== Eukaryotic translation initiation factor 3 subunit E (P0592C06.125), Oryza sativa [B9FW79] ==

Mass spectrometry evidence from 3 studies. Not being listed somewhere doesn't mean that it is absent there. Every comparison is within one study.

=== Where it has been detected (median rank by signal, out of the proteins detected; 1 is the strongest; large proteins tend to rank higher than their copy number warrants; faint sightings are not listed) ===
- seed | no. 1200 of 6000 (1 study)
- leaf | no. 2000 of 7700 (2 studies, 2000 to 2100)

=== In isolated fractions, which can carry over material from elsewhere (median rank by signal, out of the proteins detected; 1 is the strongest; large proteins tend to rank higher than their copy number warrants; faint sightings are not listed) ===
- leaf, plasma membrane | no. 500 of 2000 (1 study)
- leaf sheath, plasma membrane | no. 490 of 1900 (1 study)

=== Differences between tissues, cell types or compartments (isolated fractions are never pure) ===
- seed vs leaf — Oryza sativa — 2-fold higher (n=3)